**wmd, Serine-threonine kinase receptor-associated protein, Drosophila melanogaster**

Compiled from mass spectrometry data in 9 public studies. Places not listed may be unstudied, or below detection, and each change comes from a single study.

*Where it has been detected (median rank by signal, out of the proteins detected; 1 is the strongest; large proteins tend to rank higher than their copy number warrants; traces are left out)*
- embryo [no. 630 of 1600 (1 study)]
- testis [no. 2100 of 5700 (1 study)]
- S2R+ cells [no. 2200 of 4200 (1 study)]
- prepupa [no. 3000 of 6900 (1 study)]
- whole body [no. 2700 of 4900 (2 studies, 1800 to 3500)]
- larva [no. 2800 of 5100 (2 studies, 2700 to 2900)]

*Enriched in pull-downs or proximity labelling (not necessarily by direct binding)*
- anti-V5 pull-downs from Drosophila SL2 cells depleted of endogenous Unr and transfected with V5-tagged Unr constructs or empty vector, UV crosslinked | V5-Unr wild type pull-down vs empty vector pull-down | 3.2x (n=3)
- anti-GFP pull-downs from salivary glands of third instar Drosophila melanogaster larvae | MIM-Emerald pull-down vs yw control pull-down | 3.9x (n=4)